Mus musculus Dmwd (Dystrophia myotonica WD repeat-containing protein)

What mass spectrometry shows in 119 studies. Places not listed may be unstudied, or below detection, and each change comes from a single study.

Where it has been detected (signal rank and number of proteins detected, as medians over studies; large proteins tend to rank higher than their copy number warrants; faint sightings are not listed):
  Hepa 1-6 cells — rank 2100 of 7800 (1 study)
  dentate gyrus — rank 1800 of 3800 (2 studies, 1700 to 1800)
  nucleus accumbens — rank 2100 of 5400 (1 study)
  cultured hippocampal neurons — rank 2000 of 4400 (1 study)
  olfactory bulb — rank 2100 of 5200 (2 studies, 1100 to 3200)
  frontal cortex — rank 2200 of 5400 (2 studies, 1300 to 3200)
  cortex — rank 2500 of 5400 (2 studies, 2300 to 2700)
  brainstem — rank 2000 of 3300 (1 study)
  striatum — rank 2600 of 5700 (7 studies, 2200 to 4100)
  cerebral cortex — rank 2900 of 6600 (9 studies, middle half 2500 to 3000)
  hypothalamus — rank 3000 of 7100 (3 studies, 2100 to 3200)
  cortical neurons — rank 3200 of 7700 (2 studies, 2800 to 3500)
  prefrontal cortex — rank 2700 of 5600 (4 studies, 2000 to 3400)
  hippocampus — rank 2500 of 5000 (28 studies, middle half 2300 to 2700)
  nucleus pulposus — rank 2400 of 4300 (1 study)
  thalamus — rank 3500 of 8800 (1 study)
  brain — rank 3000 of 6000 (29 studies, middle half 2600 to 3300)
  primary neurons — rank 3800 of 9200 (1 study)
  hippocampal neurons — rank 3500 of 7300 (2 studies, 2700 to 4200)
  cerebellum — rank 3400 of 6300 (4 studies, 2900 to 4200)
  liver — rank 4500 of 11000 (1 study)
  spinal cord — rank 3200 of 5300 (2 studies, 1600 to 4900)
  glomeruli — rank 4400 of 9700 (1 study)
  midbrain — rank 3200 of 5100 (1 study)
  retina — rank 3800 of 6700 (4 studies, 2600 to 4900)
  sciatic nerve — rank 3900 of 7000 (3 studies, 3800 to 4600)
  dorsal root ganglion — rank 4300 of 8800 (2 studies, 3700 to 5000)
  kidney — rank 4900 of 11000 (1 study)
  glomerulus — rank 3800 of 6200 (2 studies, 3600 to 4000)
  embryonic stem cells — rank 4400 of 7000 (2 studies, 3900 to 4900)
  testis — rank 4800 of 8400 (3 studies, 3700 to 6100)
  podocytes — rank 4700 of 7400 (1 study)
  posterior presomitic mesoderm — rank 4800 of 7400 (1 study)
  somites — rank 4800 of 7500 (1 study)
  lung — rank 5500 of 9700 (1 study)
  forebrain — rank 5100 of 7600 (1 study)
  spinal cord stem cell cultures — rank 5300 of 7700 (1 study)
  subcutaneous adipose tissue — rank 5800 of 8700 (1 study)
  hepatoma cells — rank 5900 of 8600 (1 study)

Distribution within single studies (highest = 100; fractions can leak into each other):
  brain 100, liver 39, kidney 33

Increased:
  4 weeks vs 1 week of age [kidney of C57BL/6J mice]: 4.1x (n=10)
  P0 vs E17 [neocortex lysate of CD-1 mice]: 1.8x (n=3)

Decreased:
  6-AN/Cys@ZIF-8 (24 h) vs untreated [mouse Hepa1-6 hepatoma cells]: 1.7x (n=4)

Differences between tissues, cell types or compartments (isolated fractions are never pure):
  kidney vs brain [Mus musculus]: 3x lower (n=2)
  liver vs brain [Mus musculus]: 2.6x lower (n=2)

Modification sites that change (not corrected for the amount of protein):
  S145 phosphorylation (Q08274): pilocarpine-induced status epilepticus vs mock treatment, both 4 h after, diazepam given to both [hippocampus of adult male C57BL/6N mice]: 1.7x higher (n=4)
  S145 phosphorylation (Q08274): pilocarpine-induced status epilepticus vs mock treatment, both 24 h after, diazepam given to both [hippocampus of adult male C57BL/6N mice]: 1.7x higher (n=4)
  S393 phosphorylation (Q08274): P301S (PS19) tauopathy model vs wild type [brain (anterior left hemisphere) of mice]: 2.5x lower (n=4)
  S411 phosphorylation (Q08274): pilocarpine-induced status epilepticus vs mock treatment, both 4 h after, diazepam given to both [hippocampus of adult male C57BL/6N mice]: 1.4x higher (n=4)
  S550 phosphorylation (Q08274): pilocarpine-induced status epilepticus vs mock treatment, both 4 h after, diazepam given to both [hippocampus of adult male C57BL/6N mice]: 1.3x higher (n=4)
  S639 phosphorylation (Q08274): high KCl (56 mM, 5 min) vs low KCl (5.6 mM, 5 min) [cultured hippocampal neurons from mouse embryos (DIV21)]: 1.8x lower (n=4)
  T519 phosphorylation (Q08274): TrkC D240A;D242A knock-in vs wild type [hippocampus of 4-week-old mice]: 1.5x higher (n=4)
  Y33 phosphotyrosine (Q08274): Fgfr2 lacking exon 18 vs full-length Fgfr2 [mouse NMuMG mammary epithelial cells stably expressing the indicated construct]: 2x higher (n=3)